**SM 38:4;O2**

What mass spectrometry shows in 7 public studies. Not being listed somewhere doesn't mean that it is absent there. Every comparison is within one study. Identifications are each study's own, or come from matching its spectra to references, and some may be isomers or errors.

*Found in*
BE(2) cells (Homo sapiens) [1 study]
CHLA-122 cells (Homo sapiens) [1 study]
CHLA-15 cells (Homo sapiens) [1 study]
HCT116 spheroids (Homo sapiens) [1 study]
HT-29 spheroids (Homo sapiens) [1 study]
white adipose tissue (Homo sapiens) [1 study]
CD8+ T cells (Mus musculus) [1 study]
liver (Mus musculus) [1 study]
brain (Mus musculus) [1 study]
blood serum (Rattus norvegicus) [1 study]
hippocampus (Rattus norvegicus) [1 study]
heart (Rattus norvegicus) [1 study]
lung (Rattus norvegicus) [1 study]

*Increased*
phosphoethanolamine (1 day) vs control medium, in activated OT-I CD8+ T cells from mice expanded in culture: 1.8-fold (n=5)
phosphoethanolamine (3 days) vs control medium, in activated OT-I CD8+ T cells from mice expanded in culture: 2.2-fold (n=5)
phosphoethanolamine (5 days) vs control medium, in activated OT-I CD8+ T cells from mice expanded in culture: 2.9-fold (n=5)
cerulenin (IC50, 48 h) vs control, in human HCT 116 colorectal cancer spheroids: 2.1-fold (n=5)